Title: Proteins of newborn wild-type pig myocardium [1-245 of 1719]

Heart muscle was taken from wild-type domestic piglets less than one week old. They were the control animals in a study of a pig model of Duchenne muscular dystrophy. Whole tissue was pulverised, lysed and digested, and proteins were quantified without labels.

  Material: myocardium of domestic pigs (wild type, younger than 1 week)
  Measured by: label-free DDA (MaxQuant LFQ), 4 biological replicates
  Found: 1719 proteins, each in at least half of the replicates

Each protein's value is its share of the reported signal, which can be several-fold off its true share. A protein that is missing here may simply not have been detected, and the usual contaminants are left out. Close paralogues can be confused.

Rank	Gene or accession	Protein name	Abundance (%)	Detected in
1	MYH7	Myosin-7	18	4/4
2	NP_001163988.1	actin, alpha cardiac muscle 1	6.7	4/4
3	XP_020931560.1	titin	5.9	4/4
4	HBB	Hemoglobin subunit beta	3	4/4
5	XP_020942626.1	hemoglobin subunit alpha-like	2.6	4/4
6	NP_001265702.1	myosin light chain 3	2.5	4/4
7	ALB	Albumin	1.8	4/4
8	TPM1	Tropomyosin alpha-1 chain	1.5	4/4
9	XP_001929445.4	ATP synthase subunit beta, mitochondrial	1.5	4/4
10	XP_020954892.1	myosin-6 isoform X1	1.4	4/4
11	NP_001230595.1	alpha-actinin-2	1.4	4/4
12	DES	Desmin	1.3	4/4
13	XP_005670706.1	myosin regulatory light chain 2, ventricular/cardiac muscle isoform isoform X1	1.3	4/4
14	XP_020940874.1	myosin-binding protein C, cardiac-type isoform X1	1.2	4/4
15	ATP5F1A	ATP synthase F(1) complex subunit alpha, mitochondrial	1.2	4/4
16	GAPDH	Glyceraldehyde-3-phosphate dehydrogenase	1	4/4
17	NP_001231082.1	malate dehydrogenase, mitochondrial	0.94	4/4
18	XP_003133393.1	ADP/ATP translocase 1	0.88	4/4
19	XP_020943663.1	fructose-bisphosphate aldolase A isoform X4	0.77	4/4
20	CKM	Creatine kinase M-type	0.73	4/4
21	NP_001157479.1	isocitrate dehydrogenase	0.67	4/4
22	MB	Myoglobin	0.66	4/4
23	XP_020954782.1	pyruvate kinase PKM isoform X7	0.64	4/4
24	NP_001231582.1	serotransferrin precursor	0.62	4/4
25	NP_001340771.1	troponin T, cardiac muscle isoform 2	0.61	4/4
26	ATP2A2	Sarcoplasmic/endoplasmic reticulum calcium ATPase 2	0.6	4/4
27	LDHB	L-lactate dehydrogenase B chain	0.55	4/4
28	MDH1	Malate dehydrogenase, cytoplasmic	0.54	4/4
29	ACO2	Aconitate hydratase, mitochondrial	0.53	4/4
30	XP_005660429.1	alpha-1-acid glycoprotein isoform X2	0.46	4/4
31	XP_003134748.1	filamin-C isoform X6	0.45	4/4
32	HSPB1	Heat shock protein beta-1	0.42	4/4
33	TNNC1	Troponin C, slow skeletal and cardiac muscles	0.41	4/4
34	XP_020948843.1	troponin I, cardiac muscle isoform X2	0.4	4/4
35	XP_020921929.1	myosin-8 isoform X1	0.4	4/4
36	XP_005663427.1	tropomyosin alpha-3 chain isoform X15	0.36	4/4
37	XP_003127892.2	myomesin-1 isoform X2	0.35	4/4
38	NP_001230836.1	heat shock cognate 71 kDa protein	0.34	4/4
39	XP_020956481.1	myosin light chain 5 isoform X2	0.33	4/4
40	P62802	Histone H4	0.32	4/4
41	XP_013849361.2	spectrin alpha chain, non-erythrocytic 1	0.32	4/4
42	GOT2	Aspartate aminotransferase, mitochondrial	0.31	4/4
43	ACTB	Actin, cytoplasmic 1	0.31	4/4
44	VIM	Vimentin	0.31	4/4
45	XP_005657482.2	LIM domain-binding protein 3	0.3	4/4
46	HSP90AA1	Heat shock protein HSP 90-alpha	0.3	4/4
47	XP_005652426.1	alpha-2-HS-glycoprotein	0.29	4/4
48	TPI1	Triosephosphate isomerase	0.29	4/4
49	XP_020933437.1	elongation factor 1-alpha 2	0.29	4/4
50	XP_020933911.1	glycogen phosphorylase, brain form	0.29	4/4
51	XP_020923210.1	14-3-3 protein epsilon isoform X1	0.27	4/4
52	XP_001926664.3	cytochrome b-c1 complex subunit 1, mitochondrial isoform X4	0.26	4/4
53	PGK1	Phosphoglycerate kinase 1	0.25	4/4
54	XP_013849669.2	neuroblast differentiation-associated protein AHNAK	0.25	4/4
55	NP_001172101.1	ubiquinol-cytochrome c reductase binding protein	0.24	4/4
56	HADHA	Trifunctional enzyme subunit alpha, mitochondrial	0.24	4/4
57	XP_003122400.2	tubulin beta-4B chain	0.24	4/4
58	LDHA	L-lactate dehydrogenase A chain	0.24	4/4
59	ENO3	Beta-enolase	0.24	4/4
60	XP_020943881.1	spectrin beta chain, non-erythrocytic 1 isoform X1	0.24	4/4
61	GOT1	Aspartate aminotransferase, cytoplasmic	0.23	4/4
62	XP_020937947.1	creatine kinase S-type, mitochondrial isoform X1	0.22	4/4
63	APOA1	Apolipoprotein A-I	0.22	4/4
64	XP_020934123.1		0.22	4/4
65	NP_001230248.1	immunoglobulin lambda-like polypeptide 5 precursor	0.22	4/4
66	NP_001241645.1	60 kDa heat shock protein, mitochondrial	0.22	4/4
67	XP_020955502.1	histone H2B type 1-J	0.21	4/4
68	XP_003124603.3	cytochrome b-c1 complex subunit 2, mitochondrial	0.21	4/4
69	FABP3	Fatty acid-binding protein, heart	0.2	4/4
70	TUBA1B	Tubulin alpha-1B chain	0.2	4/4
71	VCL	Vinculin	0.2	4/4
72	UBA52/UBC	Ubiquitin-ribosomal protein eL40 fusion protein	0.2	4/4
73	CS	Citrate synthase, mitochondrial	0.19	4/4
74	NP_001157984.1	phosphate carrier protein, mitochondrial	0.19	4/4
75	XP_020920609.1	nebulette isoform X2	0.19	4/4
76	SDHA	Succinate dehydrogenase [ubiquinone] flavoprotein subunit, mitochondrial	0.19	4/4
77	NP_001165839.1	cysteine and glycine-rich protein 3	0.19	4/4
78	XP_020950938.1	alpha-enolase isoform X1	0.18	4/4
79	XP_020949365.1	cytochrome c oxidase subunit 4 isoform 1, mitochondrial	0.18	4/4
80	XP_005672173.1	NADH-ubiquinone oxidoreductase 75 kDa subunit, mitochondrial	0.18	4/4
81	XP_003483583.1	phosphoglycerate mutase 1	0.18	4/4
82	MYL4	Myosin light chain 4	0.18	4/4
83	XP_020934317.1	histone H2A.V	0.18	4/4
84	CRYAB	Alpha-crystallin B chain	0.17	4/4
85	XP_020951144.1	basement membrane-specific heparan sulfate proteoglycan core protein isoform X6	0.17	4/4
86	XP_005659575.1	tropomyosin alpha-1 chain isoform X7	0.17	3/4
87	NP_001335901.1	trifunctional enzyme subunit beta, mitochondrial	0.17	4/4
88	XP_020919722.1	troponin I, slow skeletal muscle isoform X1	0.17	4/4
89	XP_020931225.1	sorbin and SH3 domain-containing protein 2 isoform X3	0.17	4/4
90	XP_020932660.1	NAD(P) transhydrogenase, mitochondrial isoform X1	0.16	4/4
91	XP_020934718.1	2-oxoglutarate dehydrogenase, mitochondrial isoform X1	0.16	4/4
92	VDAC2	Non-selective voltage-gated ion channel VDAC2	0.16	4/4
93	XP_003354050.1	elongation factor 2 isoform X1	0.16	4/4
94	CYCS	Cytochrome c	0.16	4/4
95	ATP5PO	ATP synthase peripheral stalk subunit OSCP, mitochondrial	0.16	4/4
96	NP_001038058.1	myozenin-2	0.15	4/4
97	XP_020937730.1	uncharacterized protein LOC110258822	0.15	4/4
98	XP_003360292.2	pyruvate dehydrogenase E1 component subunit alpha, somatic form, mitochondrial	0.15	4/4
99	XP_020957412.1	PDZ and LIM domain protein 5 isoform X7	0.15	4/4
100	XP_003355931.2	alpha-actinin-4 isoform X3	0.15	4/4
101	ATP1A1	Sodium/potassium-transporting ATPase subunit alpha-1	0.15	4/4
102	NP_001231327.1	pyruvate dehydrogenase E1 component subunit beta, mitochondrial	0.14	4/4
103	AFP	Alpha-fetoprotein	0.14	4/4
104	PFKM	ATP-dependent 6-phosphofructokinase, muscle type	0.14	4/4
105	GPI	Glucose-6-phosphate isomerase	0.14	4/4
106	ACTA1	Actin, alpha skeletal muscle	0.14	4/4
107	XP_020942776.1	four and a half LIM domains protein 2	0.13	4/4
108	XP_020937308.1	cysteine-rich protein 2 isoform X2	0.13	4/4
109	XP_001927830.4	78 kDa glucose-regulated protein isoform X2	0.13	4/4
110	XP_020920663.1	ATP synthase subunit gamma, mitochondrial isoform X3	0.13	4/4
111	XP_020944105.1	prelamin-A/C isoform X1	0.13	4/4
112	ANXA2	Annexin A2	0.13	4/4
113	XP_005655336.1	very long-chain specific acyl-CoA dehydrogenase, mitochondrial isoform X3	0.12	4/4
114	PPIA	Peptidyl-prolyl cis-trans isomerase A	0.12	4/4
115	NP_001231332.1	electron transfer flavoprotein subunit alpha, mitochondrial	0.12	4/4
116	XP_003355292.1	ATP synthase F(0) complex subunit B1, mitochondrial	0.12	4/4
117	XP_003360037.3	protein-glutamine gamma-glutamyltransferase 2	0.12	4/4
118	XP_020921753.1	ATP synthase subunit d, mitochondrial isoform X2	0.12	4/4
119	XP_003132938.1	phosphatidylethanolamine-binding protein 1 isoform X1	0.12	4/4
120	XP_005661752.1	stress-70 protein, mitochondrial	0.12	4/4
121	XP_005666204.1	cytochrome c oxidase subunit 5A, mitochondrial	0.12	4/4
122	XP_005672670.3	annexin A6	0.12	4/4
123	XP_020942363.1	sarcalumenin isoform X3	0.12	4/4
124	XP_020931561.1	myomesin-2	0.12	4/4
125	HSP90B1	Endoplasmin	0.12	4/4
126	NP_001230113.1	hexokinase-1	0.11	4/4
127	XP_005664555.1	cytochrome c oxidase subunit 6B1 isoform X1	0.11	4/4
128	XP_020936634.1	tropomyosin beta chain isoform X1	0.11	4/4
129	HADH	Hydroxyacyl-coenzyme A dehydrogenase, mitochondrial	0.11	4/4
130	XP_020946047.1	plectin isoform X24	0.11	4/4
131	NP_001231403.1	peroxiredoxin-2	0.11	4/4
132	DLD	Dihydrolipoyl dehydrogenase, mitochondrial	0.11	4/4
133	XP_020934637.1	heterogeneous nuclear ribonucleoproteins A2/B1 isoform X1	0.11	4/4
134	XP_013852024.1	cytochrome c oxidase subunit 6C isoform X1	0.1	4/4
135	ETFB	Electron transfer flavoprotein subunit beta	0.1	4/4
136	NP_001161110.1	3-ketoacyl-CoA thiolase, mitochondrial	0.1	4/4
137	XP_003128216.2	desmoplakin isoform X1	0.1	4/4
138	XP_020935134.1	apoptosis-inducing factor 1, mitochondrial isoform X1	0.099	4/4
139	XP_003123039.1	ATP synthase subunit delta, mitochondrial	0.098	4/4
140	OXCT1	Succinyl-CoA:3-ketoacid coenzyme A transferase 1, mitochondrial	0.097	4/4
141	IDH3A	Isocitrate dehydrogenase [NAD] subunit alpha, mitochondrial	0.096	4/4
142	XP_020930365.1	long-chain-fatty-acid--CoA ligase 1 isoform X1	0.096	4/4
143	VDAC1	Non-selective voltage-gated ion channel VDAC1	0.096	4/4
144	MT-CO2	Cytochrome c oxidase subunit 2	0.095	4/4
145	COX5B	Cytochrome c oxidase subunit 5B, mitochondrial	0.093	4/4
146	NP_999159.1	dihydrolipoyllysine-residue acetyltransferase component of pyruvate dehydrogenase complex, mitochondrial precursor	0.093	4/4
147	NP_001231066.1	ATP synthase subunit g, mitochondrial	0.089	4/4
148	XP_003122486.1	NADH dehydrogenase	0.089	4/4
149	FH	Fumarate hydratase, mitochondrial	0.088	4/4
150	XP_003124114.4	dihydropyrimidinase-related protein 3	0.086	4/4
151	XP_003124563.3	elongation factor Tu, mitochondrial	0.085	4/4
152	XP_005667358.1	acetyl-CoA acetyltransferase, mitochondrial isoform X1	0.083	4/4
153	XP_003129266.2	annexin A5	0.082	4/4
154	XP_020947197.1	myosin-9	0.081	4/4
155	XP_005654459.1	elongation factor 1-alpha 1 isoform X1	0.08	4/4
156	NP_999292.2	superoxide dismutase	0.079	4/4
157	XP_020942942.1	MICOS complex subunit MIC60 isoform X3	0.078	4/4
158	XP_020934104.1	phosphoglycerate mutase 2 isoform X1	0.078	4/4
159	NP_001072131.1	Parkinson disease protein 7	0.077	4/4
160	XP_020919675.1	heterogeneous nuclear ribonucleoprotein K isoform X1	0.076	4/4
161	NP_001258644.1	laminin subunit gamma-1 precursor	0.075	4/4
162	XP_003359054.1	ES1 protein homolog, mitochondrial	0.074	4/4
163	XP_003133690.2	fibronectin	0.073	4/4
164	ACADL	Long-chain specific acyl-CoA dehydrogenase, mitochondrial	0.072	4/4
165	NP_001177104.1	enoyl-CoA hydratase, mitochondrial	0.072	4/4
166	CAMK2D	Calcium/calmodulin-dependent protein kinase type II subunit delta	0.071	4/4
167	TUBB	Tubulin beta chain	0.071	4/4
168	NP_001231061.1	serpin H1 precursor	0.068	4/4
169	NP_001090937.1	cytochrome c oxidase subunit NDUFA4	0.068	4/4
170	DLST	Dihydrolipoyllysine-residue succinyltransferase component of 2-oxoglutarate dehydrogenase complex, mitochondrial	0.068	4/4
171	XP_013852658.1	histone H2A type 2-C	0.067	4/4
172	ATP5ME	ATP synthase F(0) complex subunit e, mitochondrial	0.067	4/4
173	XP_003127050.1	cytochrome b-c1 complex subunit Rieske, mitochondrial	0.067	4/4
174	NP_001177161.2	2,4-dienoyl-CoA reductase, mitochondrial	0.066	4/4
175	XP_005666120.1	heat shock protein HSP 90-beta isoform X1	0.065	4/4
176	XP_020931181.1	calcium-binding mitochondrial carrier protein Aralar1 isoform X4	0.063	4/4
177	NP_001231345.1	profilin-1	0.062	4/4
178	NP_001231460.1	thioredoxin-dependent peroxide reductase, mitochondrial	0.062	4/4
179	NP_001034835.1	fatty acid-binding protein 5	0.062	4/4
180	XP_001926332.2	short/branched chain specific acyl-CoA dehydrogenase, mitochondrial	0.062	4/4
181	XP_020944416.1	14-3-3 protein zeta/delta isoform X1	0.061	4/4
182	XP_003127107.1	heat shock protein beta-6	0.061	4/4
183	XP_020922642.1	polymerase I and transcript release factor	0.06	4/4
184	XP_020949232.1	phosphoglucomutase-1 isoform X2	0.06	4/4
185	NP_999472.1	10 kDa heat shock protein, mitochondrial	0.059	4/4
186	COX7A1	Cytochrome c oxidase subunit 7A1, mitochondrial	0.058	4/4
187	CFL1	Cofilin-1	0.058	4/4
188	XP_020921244.1	succinate--CoA ligase	0.057	4/4
189	ACADM	Medium-chain specific acyl-CoA dehydrogenase, mitochondrial	0.057	4/4
190	XP_020921358.1	talin-1 isoform X5	0.057	4/4
191	NP_001182041.1	protein disulfide-isomerase A3 precursor	0.057	4/4
192	XP_020941276.1	histone-lysine N-methyltransferase SMYD1 isoform X1	0.057	4/4
193	XP_003125491.1	cytochrome c1, heme protein, mitochondrial	0.057	4/4
194	XP_005663912.1	heterogeneous nuclear ribonucleoprotein A1 isoform X2	0.056	4/4
195	NME2	Nucleoside diphosphate kinase B	0.056	4/4
196	XP_003122636.2	glycogen phosphorylase, muscle form	0.055	4/4
197	XP_003129051.1	electron transfer flavoprotein-ubiquinone oxidoreductase, mitochondrial isoform X1	0.055	4/4
198	XP_003126444.4	plakophilin-2	0.055	4/4
199	XP_003133833.1	NADH dehydrogenase	0.054	4/4
200	XP_020926319.1	laminin subunit beta-2	0.054	4/4
201	VCP	Transitional endoplasmic reticulum ATPase	0.054	4/4
202	XP_003132357.4	succinate--CoA ligase	0.054	4/4
203	NP_001033089.1	peptidyl-prolyl cis-trans isomerase FKBP1A	0.053	4/4
204	NP_001229990.1	alpha-actinin-1	0.053	4/4
205	XP_020939035.1	obscurin isoform X31	0.052	4/4
206	XP_003126608.2	NADH dehydrogenase	0.051	4/4
207	AKR1B1	Aldo-keto reductase family 1 member B1	0.051	4/4
208	SUCLG1	Succinate--CoA ligase [ADP/GDP-forming] subunit alpha, mitochondrial	0.051	4/4
209	XP_020928360.1	GTP-binding nuclear protein Ran	0.05	4/4
210	XP_001928111.1	14-3-3 protein eta	0.048	4/4
211	XP_020924225.1	catenin beta-1 isoform X1	0.048	4/4
212	NP_001137400.1	xin actin-binding repeat-containing protein 1	0.048	4/4
213	XP_020936397.1	filamin-A isoform X10	0.048	4/4
214	XP_020921708.1	clathrin heavy chain 1 isoform X3	0.048	4/4
215	NP_001038040.1	isocitrate dehydrogenase	0.047	4/4
216	XP_003125211.1	calmodulin	0.047	4/4
217	CAT	Catalase	0.047	4/4
218	NP_001177126.1	NADH dehydrogenase	0.047	4/4
219	XP_020927108.1	ATP synthase-coupling factor 6, mitochondrial	0.047	4/4
220	PRDX6	Peroxiredoxin-6	0.046	4/4
221	XP_020945654.1	calsequestrin-2	0.046	4/4
222	XP_020937243.1	cytoplasmic dynein 1 heavy chain 1	0.046	4/4
223	XP_003124036.3	catenin alpha-1	0.046	4/4
224	SDHB	Succinate dehydrogenase [ubiquinone] iron-sulfur subunit, mitochondrial	0.046	4/4
225	XP_020949970.1	talin-2 isoform X2	0.046	4/4
226	XP_020942457.1	NADH dehydrogenase	0.045	4/4
227	XP_020956671.1	WD repeat-containing protein 1	0.044	4/4
228	XP_020946854.1	carnitine O-palmitoyltransferase 1, muscle isoform isoform X1	0.044	4/4
229	FBN1	Fibrillin-1	0.044	4/4
230	XP_003135174.1	3-hydroxyacyl-CoA dehydrogenase type-2 isoform X2	0.043	4/4
231	XP_005657046.1	fructose-bisphosphate aldolase C isoform X1	0.043	4/4
232	C3	Complement C3	0.043	4/4
233	XP_013847913.2	ezrin	0.042	4/4
234	XP_020948035.1	alpha-2-macroglobulin isoform X2	0.042	4/4
235	XP_020955505.1	histone H2B type 1-K	0.041	4/4
236	NP_001231453.1	fibrinogen gamma chain precursor	0.041	4/4
237	APOA4	Apolipoprotein A-IV	0.041	4/4
238	NP_001090944.2	NADH dehydrogenase	0.041	4/4
239	HSPA1B	Heat shock 70 kDa protein 1B	0.04	4/4
240	XP_020922814.1	collagen alpha-1(I) chain isoform X3	0.04	4/4
241	XP_020928342.1	ryanodine receptor 2	0.04	4/4
242	XP_001928618.3	synaptopodin 2-like protein isoform X1	0.04	4/4
243	AK1	Adenylate kinase isoenzyme 1	0.04	4/4
244	NP_001161107.1	isovaleryl-CoA dehydrogenase, mitochondrial	0.04	4/4
245	NP_001231042.1	fibrinogen beta chain precursor	0.039	4/4

Contractile proteins lead the list, with cardiac beta-myosin (myosin-7), cardiac alpha-actin, titin, myosin light chains and tropomyosin, followed by mitochondrial ATP synthase and other energy-metabolism enzymes. Haemoglobin, albumin and serotransferrin are also prominent because the tissue contains blood.